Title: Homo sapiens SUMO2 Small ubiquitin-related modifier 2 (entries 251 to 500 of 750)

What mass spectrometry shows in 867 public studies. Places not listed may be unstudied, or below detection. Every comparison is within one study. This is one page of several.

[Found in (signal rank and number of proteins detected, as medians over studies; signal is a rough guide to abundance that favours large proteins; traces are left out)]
- distal colon | #500 of 1600 (1 study)
- pancreas | #860 of 4500 (3 studies, 780 to 3000)
- epidermis | #650 of 2600 (1 study)
- uterine fluid | #630 of 2400 (1 study)
- CFPAC-1 cells | #610 of 2300 (1 study)
- metastatic pancreatic ductal adenocarcinoma tumor | #1100 of 7000 (1 study)
- proximal colon | #510 of 1600 (1 study)
- blood neutrophils | #840 of 4300 (4 studies, 760 to 3500)
- drain fluid | #500 of 1500 (1 study)
- Panc 10.05 cells | #960 of 5500 (1 study)
- skin fibroblasts | #800 of 3800 (4 studies, 530 to 1100)
- Panc-1 cells | #980 of 5600 (6 studies, 95 to 3300)
- HPAF-II cells | #940 of 4900 (1 study)
- NCI-H838 cells | #760 of 3100 (1 study)
- MCF-7 cells | #970 of 5000 (21 studies, middle half 400 to 2400)
- MDA-MB-468 cells | #1100 of 6700 (3 studies, 510 to 1800)
- AMO-1 cells | #870 of 3900 (2 studies, 230 to 1500)
- HPNE cells | #990 of 4900 (1 study)
- BJ-5ta cells | #1100 of 6400 (1 study)
- tear fluid and conjunctival cells | #470 of 1100 (1 study)
- UPMD2 cells | #800 of 3200 (1 study)
- pheochromocytoma cells | #860 of 3600 (1 study)
- testis | #1100 of 5700 (1 study)
- terminal ileum | #560 of 1500 (1 study)
- HPAC cells | #710 of 2400 (1 study)
- HBEC3-KT cells | #980 of 4600 (1 study)
- T-ALL cells | #1000 of 4800 (2 studies, 630 to 1400)
- skin | #820 of 3200 (6 studies, 420 to 2400)
- KM12 cells | #1100 of 5500 (2 studies, 370 to 1800)
- HCT-15 cells | #1100 of 5900 (2 studies, 550 to 1700)
- AC16 cells (Homo sapiens with Severe acute respiratory syndrome coronavirus 2) | #990 of 4400 (1 study)
- LNCaP-abl cells | #650 of 1900 (1 study)
- MOLT-4 cells | #1100 of 5600 (2 studies, 130 to 2100)
- ERα-CALUX cells | #1000 of 4700 (1 study)
- MCF7-TR cells | #540 of 1300 (1 study)
- breast tumor | #1200 of 5800 (2 studies, 200 to 2100)
- spleen | #860 of 3200 (1 study)
- ocular surface | #610 of 1600 (1 study)
- H226 cells | #860 of 3100 (1 study)
- myoblasts | #890 of 3400 (1 study)
- cardiac organoids | #900 of 3400 (1 study)
- brain | #1100 of 5100 (2 studies, 480 to 1700)
- neutrophils | #840 of 2900 (2 studies, 530 to 1100)
- SW1463 cells | #1500 of 8600 (1 study)
- Kasumi-1 cells | #1100 of 4500 (3 studies, 310 to 1800)
- ReN-derived astrocytes | #760 of 2300 (1 study)
- retina | #730 of 2100 (1 study)
- cultured adipocytes | #1200 of 6000 (1 study)
- H4 neuroglioma cells | #950 of 3500 (1 study)
- myoblasts (Homo sapiens with Zika virus) | #920 of 3300 (1 study)
- HepAD38 cells | #1100 of 4400 (1 study)
- U937 cells | #1200 of 5800 (5 studies, 690 to 4900)
- UMRC-2 cells | #810 of 2400 (1 study)
- pancreatic tumor | #1300 of 5700 (2 studies, 860 to 1600)
- cerebral cortex | #1300 of 6200 (2 studies, 660 to 2000)
- A375 cells | #1200 of 5500 (11 studies, middle half 730 to 2200)
- foreskin fibroblasts | #910 of 3000 (3 studies, 440 to 4100)
- meibomian gland carcinoma cells | #1000 of 3800 (1 study)
- SNU-387 cells | #1300 of 6300 (2 studies, 110 to 2600)
- Huh7 cells | #1500 of 7400 (8 studies, middle half 650 to 2900)
- HT-29 cells | #1600 of 8300 (4 studies, 480 to 2600)
- coronary artery smooth muscle cells | #1100 of 3800 (1 study)
- SW620 cells | #1200 of 4700 (2 studies, 560 to 1800)
- lung microvascular endothelial cells | #1200 of 4600 (1 study)
- SW480 cells | #1400 of 6800 (6 studies, 48 to 2600)
- fibroblastic foci | #900 of 2700 (1 study)
- interventricular septum | #1300 of 5400 (1 study)
- tear fluid | #980 of 3000 (5 studies, 340 to 1300)
- OMM2.3 cells | #1000 of 3300 (1 study)
- dermal fibroblasts | #1400 of 5800 (7 studies, 470 to 2600)
- honeycomb cyst airway | #1100 of 3500 (1 study)
- MEG-01 cells | #1500 of 7300 (2 studies, 1500 to 1600)
- Caco-2 cells | #1400 of 5700 (4 studies, 930 to 4000)
- iPSC-derived midbrain dopaminergic neurons | #1500 of 6800 (2 studies, 1300 to 1700)
- hepatocyte-like cells | #1100 of 3300 (1 study)
- RKO cells | #1400 of 5900 (7 studies, 320 to 3900)
- lymph node | #830 of 2000 (1 study)
- LPS141 cells | #1500 of 6600 (1 study)
- heart | #1200 of 4200 (3 studies, 840 to 1600)
- N/TERT keratinocytes | #1300 of 4700 (1 study)
- right ventricle myocardium | #970 of 2600 (1 study)
- hippocampus | #1200 of 4100 (2 studies, 800 to 1600)
- nasal epithelium ALI culture (Homo sapiens with Severe acute respiratory syndrome coronavirus 2) | #1300 of 4300 (1 study)
- U1 cells (Homo sapiens with Human immunodeficiency virus 1) | #1500 of 6400 (1 study)
- pancreatic islets | #1500 of 5800 (2 studies, 1100 to 1900)
- iPSC-derived macrophages | #1300 of 4500 (4 studies, 660 to 4200)
- iPSC-derived cardiac cells | #1600 of 6800 (1 study)
- peripheral blood mononuclear cells | #1300 of 4300 (2 studies, 170 to 2400)
- transplanted colon organoids | #1300 of 4700 (1 study)
- nasal epithelium ALI culture | #1300 of 4300 (1 study)
- BPH1 cells | #770 of 1600 (1 study)
- chronic lymphocytic leukemia cells | #1200 of 3600 (2 studies, 500 to 1900)
- Expi293F cells | #1100 of 3400 (1 study)
- saliva | #600 of 900 (1 study)
- T47D cells | #1400 of 5300 (4 studies, 81 to 3300)
- coronary artery endothelial cells | #1200 of 3900 (2 studies, 840 to 1600)
- breast cell lines | #960 of 2300 (1 study)
- HFF-1 cells (Homo sapiens with Human betaherpesvirus 5) | #1400 of 5100 (1 study)
- blood platelets | #1000 of 2600 (2 studies, 800 to 1200)
- alveoli | #750 of 1400 (1 study)
- OKF6/TERT1 cells | #1300 of 4100 (1 study)
- OECM-1 cells | #1600 of 6700 (1 study)
- iPSC-derived astrocytes | #1600 of 6100 (2 studies, 580 to 2600)
- seminal vesicle | #870 of 1800 (1 study)
- KMS-34 cells | #1400 of 4700 (1 study)
- HFF-1 cells | #1500 of 5400 (3 studies, 140 to 2600)
- SCC61 cells | #1200 of 3300 (1 study)
- SF188 cells | #1100 of 2800 (1 study)
- small airway | #1000 of 2600 (1 study)
- prostate | #1400 of 4700 (2 studies, 1300 to 1500)
- HL-60 cells | #1500 of 5500 (4 studies, 790 to 3000)
- LS180 cells | #2200 of 11000 (1 study)
- kidney tubules | #1500 of 5000 (1 study)
- WM-266-4 cells | #1000 of 2500 (1 study)
- epithelium overlying fibroblastic foci | #1100 of 2500 (1 study)
- AGS cells | #1500 of 5300 (3 studies, 1400 to 1600)
- BT-20 cells | #1600 of 6000 (2 studies, 250 to 3000)
- LM3 cells | #1500 of 5300 (1 study)
- sonicate fluid | #1100 of 2700 (1 study)
- hepatocyte spheroids | #1300 of 3700 (1 study)
- pancreatic neuroendocrine neoplasm | #1800 of 7000 (1 study)
- 293T cells | #1600 of 5400 (2 studies, 400 to 2700)
- Hs 766T cells | #1100 of 2700 (1 study)
- cerebral organoids | #1800 of 6800 (5 studies, 930 to 4100)
- left atrium | #1600 of 5300 (1 study)
- melanoma cells | #1700 of 6100 (2 studies, 1300 to 2100)
- cancer cell lines | #1800 of 6900 (2 studies, 260 to 3300)
- hTERT-BJ-5ta fibroblasts | #1100 of 2300 (1 study)
- Caco-2 cells (Homo sapiens with Severe acute respiratory syndrome coronavirus 2) | #1500 of 4900 (3 studies, 1400 to 4000)
- iPSC-derived neuronal cells | #1900 of 7600 (1 study)
- primary hepatocytes | #1600 of 5400 (2 studies, 1300 to 2000)
- iPSC-derived retinal pigment epithelium | #2000 of 7600 (1 study)
- Huh7 cells (Homo sapiens with SARS coronavirus) | #1800 of 6500 (1 study)
- olfactory bulb | #1300 of 3300 (1 study)
- kidney cortex | #1800 of 6200 (1 study)
- UPMM3 cells | #1300 of 3200 (1 study)
- subcutaneous adipose tissue | #1400 of 3600 (2 studies, 810 to 2000)
- skeletal muscle fibers | #1200 of 2400 (2 studies, 870 to 1400)
- pancreatic stroma | #1700 of 5300 (1 study)
- HSMM-C3 cells | #1500 of 4100 (1 study)
- low-grade serous ovarian carcinoma cell lines | #1700 of 5500 (1 study)
- bone marrow stromal stem cells | #1400 of 3700 (1 study)
- induced neurons | #1900 of 6400 (3 studies, 1200 to 4000)
- left ventricle myocardium | #1200 of 2700 (1 study)
- right atrium | #1700 of 5200 (2 studies, 1500 to 2000)
- WI-38 cells | #1200 of 2500 (1 study)
- UPMM2 cells | #1300 of 3000 (1 study)
- visceral adipose tissue | #970 of 1600 (1 study)
- SeAx cells | #1500 of 3500 (1 study)
- esophagus | #1900 of 5800 (3 studies, 330 to 2400)
- luminal progenitor cells | #1900 of 5800 (1 study)
- 3D bone model | #1400 of 3300 (1 study)
- NCI-H292 cells | #1100 of 2000 (1 study)
- embryonic stem cells | #2300 of 8000 (4 studies, 550 to 3200)
- adrenal gland | #1800 of 4900 (2 studies, 1600 to 2000)
- 1BR3-hTERT cells | #2200 of 7400 (1 study)
- pericytes (Homo sapiens with Severe acute respiratory syndrome coronavirus 2) | #2100 of 6500 (1 study)
- colon goblet cells | #2100 of 6800 (1 study)
- anus | #1300 of 2600 (1 study)
- exocrine pancreas parenchyma | #2000 of 5900 (1 study)
- LM2 cells | #2300 of 7400 (1 study)
- hepatic progenitor cells | #1500 of 3400 (1 study)
- frontal cortex | #1900 of 5300 (2 studies, 450 to 3400)
- PEO1 cells | #2100 of 6300 (1 study)
- exocrine pancreas | #2000 of 5800 (2 studies, 960 to 3100)
- valve interstitial cells | #2300 of 7600 (1 study)
- 1321N1 cells | #2800 of 11000 (1 study)
- lung adenocarcinoma cells | #2300 of 7100 (2 studies, 860 to 3700)
- SaOS-2 cells | #2000 of 5400 (2 studies, 1400 to 2700)
- muscle-tendon tissue | #1500 of 3000 (1 study)
- skin-derived mast cells | #1800 of 4100 (1 study)
- urine | #1300 of 2100 (2 studies)
- kidney tubular epithelial cells | #2700 of 9200 (1 study)
- thymus | #1600 of 3100 (1 study)
- SUM159PT cells | #2200 of 6400 (2 studies, 160 to 4300)
- GAMG cells | #2400 of 7000 (2 studies, 720 to 4000)
- monocyte-derived macrophages | #2200 of 5800 (5 studies, 480 to 3000)
- left ventricle | #2100 of 5600 (4 studies, 1000 to 2900)
- A673 cells | #2300 of 6300 (1 study)
- bone marrow mesenchymal stem cells | #1800 of 4000 (1 study)
- bone marrow plasma cells | #2000 of 4900 (2 studies, 560 to 3500)
- bone marrow leukemic blasts | #1300 of 2200 (1 study)
- C-28/I2 cells | #1800 of 3800 (1 study)
- 293T cells (Homo sapiens with Severe acute respiratory syndrome coronavirus 2) | #2600 of 7600 (1 study)
- SW480 and SW620 cells | #1800 of 3700 (1 study)
- HepaRG cells | #1400 of 2200 (1 study)
- pericytes (Homo sapiens with Human immunodeficiency virus 1 with Severe acute respiratory syndrome coronavirus 2) | #2400 of 6500 (1 study)
- prostate cancer organoids | #2600 of 7100 (1 study)
- A549 cells (Homo sapiens with Severe acute respiratory syndrome coronavirus 2) | #2400 of 6000 (2 studies, 1100 to 3600)
- Huh7 cells (Homo sapiens with MERS coronavirus) | #2500 of 6900 (1 study)
- NALM-6 cells | #2800 of 8100 (1 study)
- trophectoderm-like cells | #2900 of 8600 (1 study)
- premotor cortex | #1900 of 3700 (1 study)
- platelets | #2000 of 3800 (2 studies, 1500 to 2400)
- OV231 cells | #2700 of 7200 (1 study)
- OCI cells | #1700 of 2900 (1 study)
- CHLA-266 cells | #1700 of 2700 (1 study)
- BT-549 cells | #2700 of 7000 (3 studies, 290 to 4300)
- 92-1 cells | #1800 of 2900 (1 study)
- iPSC-derived neurons | #2400 of 5500 (2 studies, 1700 to 3200)
- choroid plexus organoids | #2600 of 6300 (1 study)
- A549 cells (Homo sapiens with Human adenovirus C serotype 5) | #2400 of 5600 (1 study)
- left atrial appendage | #1500 of 2200 (1 study)
- SK-MEL-28 cells | #2700 of 7000 (2 studies, 860 to 4600)
- mammary epithelial and breast cancer cell lines | #2200 of 4300 (1 study)
- bladder cancer cell lines | #2300 of 4900 (1 study)
- skin tumor | #2000 of 3500 (2 studies, 150 to 3800)
- brainstem | #2100 of 4000 (1 study)
- ChiPS4 cells | #2100 of 3900 (1 study)
- MCF7 and T47D cells | #2900 of 7400 (1 study)
- RH36 cells | #2200 of 4300 (1 study)
- SK-MEL-2 cells | #2800 of 6600 (1 study)
- patient-derived tumoroids | #2800 of 6600 (1 study)
- AsPC-1 cells | #2800 of 6700 (1 study)
- MUTZ-3 cells | #2300 of 4200 (1 study)
- pericytes | #2800 of 6500 (1 study)
- brain organoids (Homo sapiens with Oropouche virus) | #2600 of 5200 (1 study)
- astrocytes (Homo sapiens with Human immunodeficiency virus 1 with Severe acute respiratory syndrome coronavirus 2) | #2600 of 5600 (1 study)
- heart left ventricle | #2900 of 6800 (2 studies, 1800 to 4000)
- naive pluripotent stem cells | #2300 of 4300 (1 study)
- lymphoblastoid cells | #1900 of 2700 (1 study)
- astrocytes (Homo sapiens with Severe acute respiratory syndrome coronavirus 2) | #2700 of 5600 (1 study)
- mesangial cells | #3000 of 6800 (1 study)
- ovarian clear cell carcinoma cells | #2800 of 6100 (1 study)
- liver | #2500 of 4800 (9 studies, middle half 1900 to 3000)
- T2 cells | #2500 of 4700 (1 study)
- K029A cells | #3000 of 6600 (1 study)
- urothelial tumoroids | #2300 of 3800 (1 study)
- glioblastoma stem cells | #2200 of 3400 (1 study)
- embryoid bodies | #3200 of 7200 (1 study)
- endothelial cells | #2500 of 4300 (1 study)
- urothelial tumor cells | #2300 of 3700 (1 study)
- midbrain organoids | #3000 of 6300 (1 study)
- internal thoracic artery endothelial cells | #2100 of 3000 (1 study)
- A549-hACE2 cells | #3100 of 6700 (1 study)
- tumor | #3000 of 6200 (1 study)
- A549-hACE2 cells (Homo sapiens with Severe acute respiratory syndrome coronavirus 2) | #3200 of 6700 (1 study)
- astrocytes | #2900 of 5600 (1 study)
- BxPC-3 cells | #2300 of 3300 (3 studies, 600 to 2300)
- cortical organoids | #2700 of 4900 (2 studies, 2600 to 2900)
- retinal pigment epithelium | #3300 of 7100 (1 study)
- N/TERT-1 keratinocytes | #3300 of 6900 (1 study)
- SNU-423 cells | #3200 of 6600 (1 study)
- intestinal organoid monolayers (Homo sapiens with microbial community) | #3200 of 6300 (1 study)
- CD4+CCR6+ T cells | #2800 of 5000 (1 study)
- NCI-H2030 cells | #3200 of 6200 (1 study)
- hepatocytes | #2500 of 3800 (2 studies, 2300 to 2800)
- SNU-C5 cells (Homo sapiens with Escherichia coli) | #4000 of 9100 (1 study)
- MRC-5 cells | #3200 of 5900 (1 study)
- QBI-293 cells | #3600 of 7000 (1 study)